## Mus musculus Nucleotidyltransferase MB21D2 (Mb21d2)

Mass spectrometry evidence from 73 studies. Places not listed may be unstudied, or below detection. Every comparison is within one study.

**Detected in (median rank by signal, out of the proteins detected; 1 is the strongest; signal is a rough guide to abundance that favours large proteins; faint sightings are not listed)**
• liver endothelial cells	no. 1800 of 4100 (1 study)
• primary neurons	no. 2800 of 9200 (1 study)
• MH22a cells	no. 2500 of 6300 (1 study)
• frontal cortex	no. 2400 of 5400 (2 studies, 1300 to 3400)
• paw skin	no. 3000 of 6900 (2 studies, 1500 to 4600)
• thalamus	no. 3700 of 8800 (1 study)
• hypothalamus	no. 3100 of 6300 (3 studies, 2800 to 4700)
• striatum	no. 3300 of 6500 (5 studies, 2200 to 4700)
• cerebral cortex	no. 3400 of 6800 (7 studies, 1300 to 4300)
• cerebellum	no. 3600 of 6600 (3 studies, 3300 to 3600)
• nucleus accumbens	no. 3300 of 5400 (1 study)
• prefrontal cortex	no. 3600 of 6200 (3 studies, 2700 to 3600)
• liver sinusoidal endothelial cells	no. 3600 of 6500 (1 study)
• cortical neurons	no. 3700 of 6500 (4 studies, 2800 to 4400)
• brain	no. 3700 of 6700 (15 studies, middle half 3300 to 4500)
• spinal cord stem cell cultures	no. 3200 of 4900 (1 study)
• midbrain	no. 3400 of 5100 (1 study)
• embryo head	no. 4300 of 7400 (1 study)
• glomeruli	no. 5000 of 9700 (1 study)
• hippocampal neurons	no. 4600 of 8000 (1 study)
• neural progenitor cells	no. 4200 of 6300 (1 study)
• hippocampus	no. 4400 of 7000 (6 studies, 3100 to 5000)
• kidney	no. 4700 of 7400 (3 studies, 3500 to 5000)
• NIH-3T3 cells	no. 4500 of 6800 (1 study)
• liver	no. 4400 of 6500 (3 studies, 3100 to 5200)
• spermatogonia	no. 4700 of 7300 (1 study)
• somites	no. 5100 of 7500 (1 study)
• hepatoma cells	no. 5400 of 8600 (1 study)
• kidney glomerulus	no. 6000 of 8800 (1 study)

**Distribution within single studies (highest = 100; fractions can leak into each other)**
• paw skin 100, dorsal spinal cord 43

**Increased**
• NPLC0393 vs no NPLC0393, both with CCl4 — liver of male C57BL/6 mice — 1.3× (n=3)
• 32 °C vs 37 °C, both in 350 mOsm/l medium — quiescent primary lung fibroblasts from mice, grown to confluence in culture — 1.4× (n=2)
• rd10 (vehicle-treated) vs normal C57BL/6J — neural retina of mice at postnatal day 18 — 1.5× (n=4)
• early diplotene vs late pachytene spermatocytes — sorted male germ cells from mouse testis — 1.6× (n=3)

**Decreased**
• CYLD-deficient vs wild-type, day 3 of reprogramming — mouse embryonic fibroblasts and early iPSC colonies during reprogramming with Yamanaka factors — 4× (n=3)
• CYLD-deficient vs wild-type, day 4 of reprogramming — mouse embryonic fibroblasts and early iPSC colonies during reprogramming with Yamanaka factors — 3.5× (n=3)
• round spermatids vs late diplotene spermatocytes — sorted male germ cells from mouse testis — 1.5× (n=3)
• zygotene vs leptotene spermatocytes — sorted male germ cells from mouse testis — 1.8× (n=3)

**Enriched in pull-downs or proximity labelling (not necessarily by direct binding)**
• anti-MYT1L pull-down vs IgG control, in wild-type mice — immunoprecipitates from brain hemispheres of newborn (P0) mice — 4.2× (n=3)
• anti-MYT1L pull-down vs IgG control, in homozygous Myt1l mutant mice — immunoprecipitates from brain hemispheres of newborn (P0) mice — 13× (n=3)
• Myc-BirA*-TRIM9 deltaRING pull-down vs Myc-BirA* alone — streptavidin pull-downs of biotinylated proteins from cultured mouse embryonic cortical neurons — 2.9× (n=2)
• anti-TPR IP vs control rabbit serum IP — immunoprecipitates from wild-type E16.5 foetal testes of mice — 2.3× (n=3)
• PSD95 intrabody-TurboID vs control TurboID, wild-type mice, 1 month — biotinylated proteins captured from hippocampal CA1 pyramidal neurons of mice — 2.4× (n=4)
• PSD95 intrabody-TurboID vs control TurboID, AppNL-G-F mice, 1 month — biotinylated proteins captured from hippocampal CA1 pyramidal neurons of mice — 2.3× (n=4)
• Homer1 intrabody-TurboID vs control TurboID — biotinylated proteins captured from hippocampal CA1 pyramidal neurons of mice — 5.8× (n=4)
• PSD-targeted TurboID vs no TurboID — streptavidin pull-downs from somatosensory cortex of Tlx3-Cre mice (layer 5 IT neurons) — quantified only in Tlx3 PSD (n=2)
• PSD-targeted TurboID vs no TurboID — streptavidin pull-downs from somatosensory cortex of Sim1-Cre mice (layer 5 PT neurons) — quantified only in Sim1 PSD (n=2)
• neurofascin-155-TurboID proximity labelling vs no-TurboID control — streptavidin pull-downs from sternocleidomastoid muscle of biotin-injected mice — quantified only in Nfasc-TurboID (n=2)

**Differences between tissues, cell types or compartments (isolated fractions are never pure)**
• isolated brain endothelial cells vs full brain tissue — Mus musculus — 5.3× lower (n=4)
• dorsal spinal cord vs dorsal root ganglia — Mus musculus — quantified only in Spinal cord (n=6)
• kidney vs brain — Mus musculus — 1.5× lower (n=2)
• kidney vs liver, ZT4 — Mus musculus nuclear extract — 1.6× higher (n=3)
• kidney vs liver, ZT10 — Mus musculus nuclear extract — 1.7× higher (n=3)
• liver vs brain — Mus musculus — 1.6× lower (n=2)

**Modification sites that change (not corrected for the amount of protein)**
• S376 phosphorylation (Q8C525): HJ8.5 anti-Tau antibody vs vehicle in K3 mice — left brain hemisphere (without cerebellum) of male mice — 1.8× higher (n=4)